## Small molecules in plasma of uninfected ad libitum-fed rhesus macaques (negative-mode LC-MS)

Plasma was collected in EDTA tubes from adult male and female rhesus macaques on an unrestricted diet, before infection. After acetonitrile extraction over a protein- and phospholipid-removal plate, metabolites were measured by reversed-phase LC-MS in negative ionization mode, which favours acids such as organic acids, fatty acids and bile acids.

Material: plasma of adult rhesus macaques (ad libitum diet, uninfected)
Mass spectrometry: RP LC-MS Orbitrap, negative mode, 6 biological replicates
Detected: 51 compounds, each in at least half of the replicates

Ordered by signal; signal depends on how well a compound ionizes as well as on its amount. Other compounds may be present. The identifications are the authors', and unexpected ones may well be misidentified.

3-Methyl-2-oxovaleric acid; Lactic acid; Citric acid; Phenylpyruvic acid; Hippuric acid; Pyruvic acid; 3-Methyl-2-oxobutanoic acid; Aspartic acid; Phenyllactic acid; Methylmalonic acid or Succinic acid; Succinic semialdehyde; Docosahexaenoic acid; Suberic acid; 5-Methoxyindoleacetic acid.
Deoxycholic acid; N-Formylanthranilic acid; Xanthine; Tauroursodeoxycholic acid or Taurodeoxycholic acid; Oleic acid; Uridine; Glycochenodeoxycholic acid or Glycodeoxycholic acid or Glycoursodeoxycholic acid; Allantoin; Kynurenic acid; Taurolithocholic acid; 2-Aminoadipic acid; Ascorbic acid; Propionic acid; Palmitic acid.
Palmitoylglycine; Docosapentaenoic acid; Gluconic acid; Fumaric acid; Uric acid; Glycocholic acid; Tauromuricholic acid; Cysteine; Glucose 6-phosphate or Glucose 1-phosphate or Fructose 6-phosphate; Phosphocholine; Cholic acid; Hexanoic acid; 7alpha-Hydroxyandrostenedione or 4-Androsten-16alpha-ol-3,17-dione; cGMP.
5-Hydroxyindoleacetic acid; alpha-Ketoglutaramic acid; Xylose; Dihydrouracil; Ribose 1-phosphate or Ribulose 5-phosphate or Ribose 5-phosphate; Heptadecanoic acid; Dihydroxyacetone phosphate; Palmitoyl phenylalanine; CDP-ethanolamine.

Organic acids dominate, including lactate, citrate, pyruvate and the branched-chain keto acids 3-methyl-2-oxovaleric and 3-methyl-2-oxobutanoic acid derived from isoleucine and valine. Hippuric acid, a glycine conjugate of benzoate produced largely from gut microbial breakdown of dietary polyphenols, is also prominent, along with a range of free and conjugated bile acids at lower signal.